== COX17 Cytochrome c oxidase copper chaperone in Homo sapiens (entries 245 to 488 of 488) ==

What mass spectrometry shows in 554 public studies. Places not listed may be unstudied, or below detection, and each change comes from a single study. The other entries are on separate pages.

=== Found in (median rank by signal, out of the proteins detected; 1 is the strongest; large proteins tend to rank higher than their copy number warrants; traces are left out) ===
  iPS cells — #2200 of 3800 (4 studies, 1000 to 3100)
  BT40 cells — #2400 of 4600 (1 study)
  N/TERT-1 keratinocytes — #3000 of 6900 (1 study)
  glioblastoma cells — #2700 of 5400 (2 studies, 1200 to 4100)
  pluripotent stem cell-derived neurons — #2300 of 4100 (1 study)
  iris — #1900 of 2800 (1 study)
  T-ALL cells — #3200 of 7500 (1 study)
  Huh7 cells (Homo sapiens with Severe acute respiratory syndrome coronavirus 2) — #2400 of 4200 (1 study)
  medulloblastoma — #3100 of 7200 (1 study)
  peripheral blood mononuclear cells — #2800 of 5900 (2 studies, 2500 to 3200)
  memory T cells — #2800 of 5500 (1 study)
  A-498 cells — #3200 of 7400 (1 study)
  brainstem — #2400 of 4000 (1 study)
  brain microvascular endothelial cells — #3000 of 6500 (2 studies, 2700 to 3400)
  SK-N-SH cells — #2200 of 3300 (1 study)
  A549 cells — #3000 of 6300 (10 studies, middle half 2000 to 3800)
  proximal tubular epithelial cells — #3000 of 6400 (1 study)
  hepatocytes — #2400 of 4100 (5 studies, 1100 to 3100)
  internal thoracic artery endothelial cells — #2100 of 3000 (1 study)
  coronary artery endothelial cells — #2600 of 4800 (2 studies, 2400 to 2900)
  Caco-2 cells (Homo sapiens with Severe acute respiratory syndrome coronavirus 2) — #2700 of 4900 (1 study)
  frontal cortex — #2800 of 5300 (2 studies, 1900 to 3600)
  GAMG cells — #3300 of 7400 (1 study)
  prostate cancer cells — #3500 of 8400 (2 studies, 1600 to 5400)
  K562 cells — #3100 of 6200 (13 studies, middle half 1900 to 4000)
  SK-N-SH cells (Homo sapiens with West Nile virus) — #2200 of 3200 (1 study)
  Caki-2 cells — #2200 of 3300 (1 study)
  LS174T cells — #2700 of 4700 (2 studies, 1600 to 3800)
  HEK293A cells — #2600 of 4400 (1 study)
  RKO cells — #3000 of 5800 (2 studies, 2000 to 4100)
  NCI-H2030 cells — #3100 of 6200 (1 study)
  MIA PaCa-2 cells — #2900 of 5200 (4 studies, 2000 to 4900)
  RH36 cells — #2600 of 4300 (1 study)
  HepG2 cells — #3500 of 7800 (11 studies, middle half 1200 to 4100)
  cerebral organoids — #3100 of 6100 (4 studies, 1900 to 3500)
  AC16 cells (Homo sapiens with Severe acute respiratory syndrome coronavirus 2) — #2700 of 4400 (1 study)
  peripheral blood leukocytes — #2600 of 4100 (1 study)
  skin — #2500 of 3700 (1 study)
  pancreatic cancer cell lines — #2400 of 3500 (1 study)
  MRC-5 cells — #2400 of 3500 (1 study)
  retinal pigment epithelium — #3500 of 7100 (1 study)
  TT cells — #3800 of 8100 (1 study)
  MDA-MB-468 cells — #3500 of 7000 (2 studies, 1300 to 5600)
  SUM159PT cells — #3400 of 6400 (3 studies, 1700 to 3900)
  HSMM-C3 cells — #2700 of 4100 (1 study)
  lung adenocarcinoma cells — #3500 of 7100 (2 studies, 2400 to 4700)
  A549-hACE2 cells — #3500 of 6700 (1 study)
  A549 cells (Homo sapiens with Severe acute respiratory syndrome coronavirus 2) — #2900 of 4500 (3 studies, 790 to 4800)
  A549 cells (Homo sapiens with Influenza A virus) — #4000 of 8800 (2 studies, 3400 to 4700)
  tonsil — #3000 of 5000 (1 study)
  SET-2 cells — #3300 of 5900 (1 study)
  JJN-3 cells — #4000 of 8400 (1 study)
  WM239A cells — #3700 of 7200 (1 study)
  cortical organoids — #3400 of 6100 (1 study)
  HFFF2 cells (Homo sapiens with Human betaherpesvirus 5) — #3600 of 6800 (1 study)
  OCI-Ly1 cells — #3900 of 7900 (1 study)
  kidney cortex — #3500 of 6200 (1 study)
  umbilical vein endothelial cells — #3300 of 5400 (3 studies, 1800 to 4100)
  synovial fibroblasts — #3500 of 6000 (1 study)
  MCF7 and T47D cells — #3900 of 7400 (1 study)
  LS1034 cells — #4000 of 7900 (1 study)
  iPSC-derived microglia — #3600 of 6500 (1 study)
  cancer cell lines — #3900 of 7300 (1 study)
  AGS cells — #3300 of 5300 (3 studies, 2000 to 3600)
  SNU-C5 cells (Homo sapiens with Escherichia coli) — #4400 of 9100 (1 study)
  iPSC-derived neural cells — #4200 of 8300 (1 study)
  SNU-C5 cells — #4100 of 8000 (1 study)
  Hep3B2.1-7 cells — #3800 of 6600 (1 study)
  H4 cells — #3400 of 5100 (1 study)
  HaCaT cells — #4000 of 7100 (4 studies, 1900 to 5100)
  HFFF-TERT fibroblasts (Homo sapiens with Vaccinia virus) — #4000 of 6900 (2 studies, 3800 to 4200)
  jejunal enteroids — #3900 of 6700 (1 study)
  H1299 cells — #3700 of 5900 (2 studies, 2000 to 5400)
  primary hepatocytes — #3500 of 5400 (2 studies, 3300 to 3700)
  HFFF-TERT fibroblasts — #4000 of 6900 (2 studies, 3600 to 4400)
  Hs 578T cells — #3700 of 5800 (1 study)
  LM3 cells — #3500 of 5300 (1 study)
  embryoid bodies — #4600 of 9000 (1 study)
  1BR3-hTERT cells — #4200 of 7400 (1 study)
  SK-MEL-28 cells — #5100 of 11000 (1 study)
  bronchial epithelial cells (Homo sapiens with Severe acute respiratory syndrome coronavirus 2) — #3600 of 5400 (1 study)
  cervical squamous cell carcinoma cells — #4000 of 6300 (1 study)
  HFFF-TERT fibroblasts (Homo sapiens with Human betaherpesvirus 5) — #4500 of 7800 (1 study)
  Merkel cell carcinoma xenograft tumor (Homo sapiens with Mus musculus) — #5300 of 11000 (1 study)
  naive T cells — #3800 of 5400 (1 study)
  induced neurons — #4800 of 8700 (2 studies, 4700 to 4900)
  A549 cells (Homo sapiens with Simian adenovirus Y25 with Severe acute respiratory syndrome coronavirus 2) — #4100 of 6400 (1 study)
  GSC456 glioblastoma stem cells — #4300 of 7000 (1 study)
  A549-hACE2 cells (Homo sapiens with Severe acute respiratory syndrome coronavirus 2) — #4200 of 6700 (1 study)
  HFFF2 cells — #4300 of 6700 (1 study)
  HaCaT cells (Homo sapiens with Human alphaherpesvirus 1) — #4000 of 5800 (1 study)
  ARPE-19 cells — #4800 of 8300 (1 study)
  TEX cells — #4400 of 6800 (1 study)
  NALM-6 cells — #4900 of 8100 (1 study)
  SNU-423 cells — #4400 of 6600 (1 study)
  GP2d cells — #4300 of 6200 (1 study)
  THP-1 macrophages (Homo sapiens with Vaccinia virus) — #4600 of 7200 (1 study)
  U1 cells (Homo sapiens with Human immunodeficiency virus 1) — #4400 of 6400 (1 study)
  KYSE-270 cells — #5000 of 8300 (1 study)
  hepatic stellate cells — #4400 of 6400 (1 study)
  kidney tubulointerstitium — #4600 of 6800 (1 study)
  LS180 cells — #5800 of 11000 (1 study)
  BT-20 cells — #5100 of 8100 (1 study)
  SU.86.86 cells — #5100 of 7900 (1 study)
  OV231 cells — #4900 of 7200 (1 study)
  foreskin fibroblasts — #4900 of 7200 (1 study)
  MEL202 R625G-DEG cells — #5100 of 7900 (1 study)
  NCI-H660 cells — #5600 of 9500 (1 study)
  iPSC-derived neuronal cells — #5100 of 7600 (1 study)
  cultured cancer cells — #5600 of 8300 (1 study)
  1321N1 cells — #7200 of 11000 (1 study)

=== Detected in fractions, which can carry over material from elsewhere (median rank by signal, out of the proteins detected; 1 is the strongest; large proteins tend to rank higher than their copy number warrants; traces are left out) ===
  Kelly cells, plasma membrane — #160 of 3400 (1 study)
  HEK293 cells, mitochondria — #180 of 3400 (3 studies, 8 to 740)
  HEK293T cells, mitochondria — #340 of 2700 (2 studies, 200 to 480)
  HEK293 cells, nucleoplasm — #510 of 4000 (1 study)
  SW480 cells, culture medium — #650 of 5100 (1 study)
  retina, lysis buffer extract — #610 of 4400 (1 study)
  IMR-5 cells, plasma membrane — #760 of 4500 (1 study)
  hippocampus, RIPA buffer extract — #790 of 4200 (1 study)
  pancreatic ductal adenocarcinoma cells, secretome — #710 of 3100 (1 study)
  K562 cells, mitochondria soluble fraction — #610 of 2200 (1 study)
  hippocampus, lysis buffer extract — #1000 of 4300 (1 study)
  neuroblastoma xenograft, plasma membrane — #1000 of 4300 (1 study)
  NLF cells, plasma membrane — #1100 of 4300 (1 study)
  retina, RIPA buffer extract — #1200 of 4600 (1 study)
  NBL-S cells, plasma membrane — #1200 of 4800 (1 study)
  SK-N-BE(2)-C cells, plasma membrane — #1300 of 4900 (1 study)
  SK-N-AS cells, plasma membrane — #1300 of 4400 (1 study)
  engineered vascular tissue, soluble extract — #2000 of 8100 (1 study)

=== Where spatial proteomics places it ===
  mitochondrion — NCI-H1975 cells, NCI-H2009 cells, Flp-In 293 cells, U2OS cells, HEK293 cells, iNeurons, iPSC-CMs, A549 cells
  nucleosol (UniProt gives mitochondrion and cytoplasm) — HCC827 cells, MCF7 cells, NCI-H322 cells

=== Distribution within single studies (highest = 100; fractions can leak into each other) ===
  prostate cancer cell lines 100, ovary cancer cell lines 70, esophagus cancer cell lines 69, skin cancer cell lines 65, down to autonomic ganglia cancer cell lines 22
  LCC2 cells 100, HCC1937 cells 91, SK-BR-3 cells 80, HCC1569 cells 74, down to HCC1187 cells 39
  T47D cells 100, SUM149PT cells 82, MCF7 cells 72, MDA-MB-157 cells 72, down to BT-20 cells 55
  embryonic stem cells 100, embryoid bodies 81, foreskin fibroblasts 54
  SD-1 cells 100, MV4-11 cells 70, MM1 cells 62, HEL92.1.7 cells 61, down to SET-2 cells 11
  A375 cells 100, SK-MEL-1 cells 86, G-361 cells 78, SH-4 cells 78, down to RPMI-7951 cells 35
  TT cells 100, KYSE-270 cells 42, SU.86.86 cells 37, COR-L24 cells 24
  Jurkat cells 100, HEK293T cells 69, CAL-33 cells 51, SK-N-AS cells 10
  adipocytes 100, white adipose tissue 86, stromal vascular fraction 47
  Huh7 cells 100, SNU-182 cells 92, Hep3B cells 74, PH5CH hepatocytes 53, down to PLC/PRF/5 cells 15
  PH5CH-LTm cells 100, Huh7 cells 96, PH5CM-LTb1 cells 94, SNU-182 cells 87, down to PLC/PRF/5 cells 14
  PANC-1 cells 100, PANC-1 and stellate cell co-culture 90, pancreatic stellate cells 44
  PANC-1 cells 100, PANC-1 and stellate cell co-culture 74, pancreatic stellate cells 22
  fractions of MDA-MB-231 cells: motile vesicles 100, blebbisomes 35, large extracellular vesicles 11

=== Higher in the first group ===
  22Rv1 prostate cancer cells vs benign RWPE-1 cells, both in MEM — human 22Rv1 prostate cancer cells vs human RWPE-1 benign prostate epithelial cells — 1.8-fold (n=3)
  thalidomide-degrader-resistant vs parental — human A1847 ovarian cancer cells — 1.6-fold (n=4)
  EBV infection (2 days) vs uninfected — primary B cells isolated from human peripheral blood and cultured — 1.8-fold (n=3)
  EBV infection (4 days) vs uninfected — primary B cells isolated from human peripheral blood and cultured — 2.1-fold (n=3)
  EBV infection (7 days) vs uninfected — primary B cells isolated from human peripheral blood and cultured — 2.1-fold (n=3)
  EBV infection (14 days) vs uninfected — primary B cells isolated from human peripheral blood and cultured — 1.9-fold (n=3)
  EBV infection (28 days) vs uninfected — primary B cells isolated from human peripheral blood and cultured — 2.1-fold (n=3)
  SARS-CoV-2 infection vs mock, both vehicle-treated — primary normal human bronchial epithelial cells (NHBE) grown in culture — 1.9-fold (n=6)
  directed maturation protocol vs serum-free protocol — human pluripotent stem cell-derived cardiac organoids — 1.7-fold (n=4)
  Plasmax vs DMEM culture medium — human CRL-1620 brain cancer cells — 2.5-fold (n=3)
  STM METTL3 inhibitor vs DMSO — cultured human cells — 1.5-fold (n=4)
  14 days of differentiation (PBS) vs undifferentiated — human neural stem cells differentiated in culture for 14 days vs human neural stem cells in culture — 1.8-fold (n=3)
  5 µM FRB44 vs untreated — patient-derived GNS166 glioma stem cells cultured as adherent neural stem cell cultures — 1.8-fold (n=4)
  TGFB1 (10 ng/mL, 48 h) vs untreated — human HCCLM3 hepatocellular carcinoma cells — 1.6-fold (n=3)
  DMAC1 knockout vs wild type — human HEK293T cells — 1.7-fold (n=3)
  abasic-modified miR-34a vs negative control siRNA — human HEK293T cells — 1.4-fold (n=5)
  PHLDA1 silencing vs control shRNA — human IMR-32 neuroblastoma cells stably transduced with shRNA lentivirus — 2.5-fold (n=5)
  iPSC 201B7 vs parental dermal fibroblasts — human induced pluripotent stem cells 201B7 vs human dermal fibroblasts HDF1388 in culture — 2.6-fold (n=3)
  day 3 of neuronal differentiation vs undifferentiated iPSCs — human KOLF2.1J iPSCs differentiated into neurons in culture — 1.6-fold (n=5)
  day 7 of neuronal differentiation vs undifferentiated iPSCs — human KOLF2.1J iPSCs differentiated into neurons in culture — 2.9-fold (n=5)
  day 10 of neuronal differentiation vs undifferentiated iPSCs — human KOLF2.1J iPSCs differentiated into neurons in culture — 3.3-fold (n=5)
  day 14 of neuronal differentiation vs undifferentiated iPSCs — human KOLF2.1J iPSCs differentiated into neurons in culture — 3.7-fold (n=5); this study has 2 more such comparisons
  day 13 of differentiation vs day 0 iPSCs — human Ff-I01 iPSCs differentiated into hepatocyte-like cells in 2D culture — 1.3-fold (n=3)
  day 17 of differentiation vs day 0 iPSCs — human Ff-I01 iPSCs differentiated into hepatocyte-like cells in 2D culture — 2.9-fold (n=2)
  day 21 of differentiation vs day 0 iPSCs — human Ff-I01 iPSCs differentiated into hepatocyte-like cells in 2D culture — 2.4-fold (n=3)
  apical-out suspension culture vs Matrigel culture, both in differentiation medium for 6 days — human jejunal enteroids derived from adult stem cells — 2.4-fold (n=4)
  LNCaP prostate cancer cells vs benign RWPE-1 cells, both in MEM — human LNCaP prostate cancer cells vs human RWPE-1 benign prostate epithelial cells — 2.9-fold (n=3)
  3T3-L1A-derived extracellular vesicles (2 µg/ml, 48 h) vs untreated — human MCF-7 breast cancer cells — 3.7-fold (n=9)
  tamoxifen-resistant (TAMR) vs parental, both serum-starved and unstimulated — human MCF7 breast cancer cells — 1.9-fold (n=3)
  tamoxifen-resistant (TAMR) cells with 4-hydroxytamoxifen vs parental cells in normal medium — human MCF7 breast cancer cells — 2.2-fold (n=3)
  β-boswellic acid (50 µM, 48 h) vs untreated — human PC-3 prostate cancer cells — 1.7-fold (n=3)
  rosiglitazone vs DMSO (8 days) — in vitro differentiated human SGBS adipocytes — 2.5-fold (n=3)
  retinoic acid in 10% FBS for 6 days vs undifferentiated — human SH-SY5Y neuroblastoma cells — 2.8-fold (n=3)
  retinoic acid then retinoic acid plus TPA in 10% FBS for 6 days vs undifferentiated — human SH-SY5Y neuroblastoma cells — 2.8-fold (n=3)
  retinoic acid in 3% FBS for 6 days vs undifferentiated — human SH-SY5Y neuroblastoma cells — 1.8-fold (n=3)
  500 nM decitabine vs untreated — human SKOV3-IP1 ovarian cancer cells — 1.5-fold (n=3)
  1 nM R1881 for 28 h vs DMSO — human VCaP prostate cancer cells after 2 days in hormone-deprived medium — 2.4-fold (n=3)

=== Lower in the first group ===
  riboflavin-deficient vs 1 µM riboflavin medium, 144 h — human A375 melanoma cells — 1.9-fold (n=5)
  gefitinib (48 h) vs untreated, both with BCL6 siRNA — human A431 epidermoid carcinoma cells — 1.6-fold (n=3)
  cisplatin vs dimethylformamide vehicle — human A549 lung carcinoma cells — 1.8-fold (n=5)
  tubercidin vs DMSO, SARS-CoV infected — human A549-ACE2 cells — 1.8-fold (n=4)
  SARS-CoV-2 infection vs mock infection, both with DMSO — human A549-hACE2 cells — 1.5-fold (n=2)
  day 120 vs day 0 of differentiation — human cerebral organoids derived from stem cells — 1.3-fold (n=4)
  Torin vs DMSO — cultured human cells (FamC set) — 1.6-fold (n=4)
  embryoid bodies vs iPSCs — embryoid bodies differentiated from human hi12 iPSCs vs human hi12 induced pluripotent stem cells — 2.3-fold (n=3)
  10-fold excess cysteine vs complete medium (24 h) — human HEK293T cells — 1.6-fold (n=4)
  MG132 vs DMSO in complete medium — human HEK293T cells — 2-fold (n=4)
  MLN4924 vs DMSO in complete medium — human HEK293T cells — 2-fold (n=4)
  MG132 vs DMSO in cysteine-free medium — human HEK293T cells — 2.1-fold (n=4)
  monkeypox virus infection (24 h) vs mock infection (24 h) — human HFF-1 foreskin fibroblast cells — 3.8-fold (n=5)
  MVA infection (18 h) vs mock-infected — human HFFF-TERT telomerase-immortalised foreskin fibroblasts — 2-fold (n=2)
  ionizing radiation-induced senescence vs proliferating cells — human hTERT RPE-1 retinal pigment epithelial cells — 1.8-fold (n=4)
  10 mM FAC vs untreated — human Huh7 hepatoma cells — 1.5-fold (n=4)
  1 mM FAC with copper vs untreated — human Huh7 hepatoma cells — 1.5-fold (n=4)
  10 mM FAC with copper vs untreated — human Huh7 hepatoma cells — 1.6-fold (n=4)
  Zika virus infection vs mock, in empty-vector control cells — human Huh7.5 hepatoma cells transduced with lentivirus — quantified only in control mock (n=4)
  DMAG-17 (3 days) vs untreated — proliferative early-passage human IMR90 lung fibroblasts — 1.6-fold (n=3)
  serum starvation (0.01% FBS, 1 day) vs complete medium — proliferative early-passage human IMR90 lung fibroblasts — 2.7-fold (n=3)
  compound T (48 h) vs DMSO — human LNCaP cells — 3.8-fold (n=3)
  TR-57 (150 nM, 48 h) vs DMSO vehicle — human MDA-MB-231 triple-negative breast cancer cells — 2.4-fold (n=11)
  dexamethasone plus spironolactone 10 µM vs solvent control — human MM1.S multiple myeloma cells — 2-fold (n=4)
  dexamethasone plus spironolactone 10 µM vs dexamethasone alone — human MM1.S multiple myeloma cells — 1.5-fold (n=4)
  day 120 vs day 40 in hSYN1::dTomato+ neurons — hSYN1::dTomato-positive cells FACS-sorted from telencephalic organoids grown from human H9 dual reporter stem cells — 1.8-fold (n=3)
  radioresistant OE33R vs parental radiosensitive OE33P — human OE33 oesophageal adenocarcinoma cells — 1.7-fold (n=4)
  sotorasib (5 days) vs DMSO — human pancreatic ductal adenocarcinoma cells — 1.6-fold (n=3)
  day 18 vs day 0 of neuronal induction, 3D culture — human ReNcell neural stem cells differentiated into neurons — 1.9-fold (n=2)
  48 h after enzymatic dissociation vs undissociated monolayer — human induced pluripotent stem cell-derived retinal pigment epithelium monolayers — 1.8-fold (n=3)
  10 µM TBBPA vs DMSO (8 days) — in vitro differentiated human SGBS adipocytes — 1.6-fold (n=4)
  differentiated vs undifferentiated, wild type — human SH-SY5Y neuroblastoma cells — 1.8-fold (n=3)
  VZV infection (48 h) vs uninfected — human SK-N-BE2 neuroblastoma cells — 1.6-fold (n=12)
  MZ1-resistant vs parental — human SUM159 breast cancer cells — 2.3-fold (n=4)
  temozolomide for 6 days vs untreated — human U251 glioblastoma cells under continuous temozolomide treatment — 2.7-fold (n=5)
  DON vs untreated — human U937 promonocytic cells — 1.8-fold (n=3)
  DON plus prostratin vs untreated — human U937 promonocytic cells — 1.6-fold (n=3)

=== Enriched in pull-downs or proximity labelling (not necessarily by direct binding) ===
  COA7-Flag pull-down vs wild-type control pull-down, galactose medium — anti-FLAG pull-downs from DSP cross-linked human cultured cells — quantified only in COA7-Flag galactose (n=3)
  GlcNAz labeling vs no GlcNAz — GlcNAz click-chemistry pull-downs from human HEK293T cells — 34-fold (n=3)
  TOMM22-FLAG pull-down vs empty vector pull-down, both after tBu-PhoX crosslinking — anti-FLAG pull-downs from mitochondria of human HEK293T cells — 6.5-fold (n=5)

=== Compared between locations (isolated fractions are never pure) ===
  primary adipocytes vs stromal vascular fraction — Homo sapiens — 2.1-fold higher (n=7)
  CAF secretome vs colorectal cancer cell secretome — Homo sapiens culture medium — 1.4-fold lower (n=9)
  membrane/organelle fraction vs cytosol, resting cells — Homo sapiens CD4+ T cells — 8.4-fold higher (n=3)
  cultured fibroblasts vs cultured keratinocytes — Homo sapiens — 3.5-fold lower (n=5)
  foreskin fibroblasts vs H9 embryonic stem cells — Homo sapiens — 1.8-fold lower (n=3)
  immortalized HCMEC/D3 cells vs primary HBMVEC — Homo sapiens — 1.7-fold higher (n=3)
  HepG2 cells vs PH5CH hepatocytes — Homo sapiens — 1.7-fold lower (n=3)
  hiPS cells vs HEK293 cells, both carrying inducible KRAB-dCas9 — Homo sapiens — 2.5-fold higher (n=3)
  30,000 g pellet vs 10,000 g pellet — extracellular vesicles from conditioned medium of human Jurkat cells — 1.9-fold lower (n=3)
  100,000 g pellet vs 10,000 g pellet — extracellular vesicles from conditioned medium of human Jurkat cells — 3.9-fold lower (n=3)
  liver sinusoidal endothelial cells vs hepatocytes — Homo sapiens — 5.7-fold lower (n=3)
  MoVes vs small EVs — extracellular vesicles from human MDA-MB-231 breast cancer cells — quantified only in MoVes (n=3)
  hSYN1::dTomato+ neurons vs SOX2::EGFP+ progenitors at day 40 — Homo sapiens — 2.6-fold higher (n=3)
  hSYN1::dTomato+ neurons vs SOX2::EGFP+ progenitors at day 60 — Homo sapiens — 1.6-fold higher (n=3)
  PC3 vs 22RV1 cells, both vehicle controls in full medium — Homo sapiens — 3.8-fold lower (n=2)
  SCC-25 cells vs HSC-6 cells — Homo sapiens — 1.7-fold lower (n=3)
  whole adipose tissue vs stromal vascular fraction — Homo sapiens — 1.8-fold higher (n=7)

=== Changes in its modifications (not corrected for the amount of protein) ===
  K17 acetylation (Q14061): HDAC3 knockout with catalytically inactive HDAC3 vs wild type — human HAP1 cells — 1.3-fold lower (n=3)
  S14 phosphorylation (Q14061): HBSS starvation (1 h) vs fed DMEM — human A549 cells — 1.8-fold lower (n=6)
  S14 phosphorylation (Q14061): cisplatin for 24 h vs untreated, V5-CT45 cells — human OVCAR5 ovarian cancer cells — 1.6-fold lower (n=4)
  S14 phosphorylation (Q14061): TNF (3 h) vs DMSO vehicle — human U937 cells (control clones) — quantified only in TNF 3 h (n=7)
  S7 phosphorylation (Q14061): HBSS starvation (1 h) vs fed DMEM — human A549 cells — 1.8-fold lower (n=6)